**Proteins labelled by a second alkyne illudin probe in the soluble fraction of human A549 cells**

Illudins are fungal sesquiterpenes that alkylate cellular nucleophiles, chiefly DNA, via a strained spirocyclopropane ring. A549 lung adenocarcinoma cells were treated for one hour with ILS-2, a second alkyne-tagged illudin-derived probe, or with DMSO vehicle. Soluble proteins carrying the probe were clicked to biotin and enriched on avidin beads, so proteins higher with the probe are candidate binders.

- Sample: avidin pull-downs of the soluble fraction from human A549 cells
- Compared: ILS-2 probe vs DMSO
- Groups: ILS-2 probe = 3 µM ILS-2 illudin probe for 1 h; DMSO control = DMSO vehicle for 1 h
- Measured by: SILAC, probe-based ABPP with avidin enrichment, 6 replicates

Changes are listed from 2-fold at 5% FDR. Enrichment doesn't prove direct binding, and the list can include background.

Of 1028 proteins compared, 7 were enriched.

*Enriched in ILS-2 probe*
- ALDH1B1 – Aldehyde dehydrogenase X, mitochondrial [4.1×, 6/6 agree, q=0.0004]
- CYB5B – Cytochrome b5 type B [4×, 6/6 agree, q=0.0004]
- CTSD – Cathepsin D [3.7×, 5/5 agree, q=0.002]
- VDAC2 – Non-selective voltage-gated ion channel VDAC2 [3.5×, 6/6 agree, q=5e-06]
- HMOX2 – Heme oxygenase 2 [3×, 6/6 agree, q=0.0004]
- PCYOX1 – Prenylcysteine oxidase 1 [2.4×, 6/6 agree, q=0.0005]
- RTN4 – Reticulon-4 [2.3×, 6/6 agree, q=0.002]

The enriched proteins are mostly membrane-associated enzymes and organelle proteins, including mitochondrial ALDH1B1 and VDAC2, cytochrome b5 type B, heme oxygenase 2, the lysosomal protease cathepsin D and reticulon-4.